## Negative-mode metabolite profile of uninoculated roots of African bermudagrass line AB39

Roots were taken from clonal plants of the sting-nematode-tolerant African bermudagrass (Cynodon transvaalensis) line AB39 grown in sand in a greenhouse without nematodes. Tolerant lines keep their root length under sting nematode feeding. Freeze-dried roots were profiled by untargeted reversed-phase LC-MS in negative ion mode.

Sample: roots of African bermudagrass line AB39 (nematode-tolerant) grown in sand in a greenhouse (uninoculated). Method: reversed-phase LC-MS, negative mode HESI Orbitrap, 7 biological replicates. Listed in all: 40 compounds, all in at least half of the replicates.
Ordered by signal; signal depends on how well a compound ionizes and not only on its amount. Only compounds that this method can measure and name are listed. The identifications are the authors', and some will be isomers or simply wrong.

| rank | metabolite |
| --- | --- |
| 1 | Citric acid |
| 2 | Malic acid |
| 3 | Disaccharide |
| 4 | Benzoic acid |
| 5 | Hexose |
| 6 | Glucuronic acid or Glucuronolactone or Galacturonic acid |
| 7 | Gluconic acid or Gulonolactone |
| 8 | Aspartic acid |
| 9 | Succinic acid |
| 10 | Linoleic acid |
| 11 | 6-Phosphogluconic acid |
| 12 | Asparagine |
| 13 | Glyceraldehyde |
| 14 | Inosine |
| 15 | 2,4-Dihydroxyacetophenone |
| 16 | Uridine |
| 17 | Glycolic acid |
| 18 | Glucaric acid |
| 19 | Pyroglutamic acid or 4-Oxoproline |
| 20 | Quinic acid |
| 21 | Glyceraldehyde or Lactic acid |
| 22 | Glyceric acid |
| 23 | Malonic acid |
| 24 | Adenine |
| 25 | Tartaric acid |
| 26 | Guanosine |
| 27 | 2-Phosphoglyceric acid |
| 28 | 3-(4-Hydroxyphenyl)lactic acid |
| 29 | 2-Oxoglutaric acid |
| 30 | Pentose |
| 31 | ADP |
| 32 | Fumaric acid |
| 33 | 3-Hydroxyphenylacetic acid |
| 34 | Raffinose |
| 35 | 2,5-Dihydroxybenzoic acid |
| 36 | 3,4-Dihydroxyphenylacetic acid |
| 37 | Protocatechuic acid |
| 38 | Ferulic acid |
| 39 | 2,3-Dihydroxybenzoic acid |
| 40 | Cysteic acid |

As in other root extracts, citric and malic acid give the largest signals.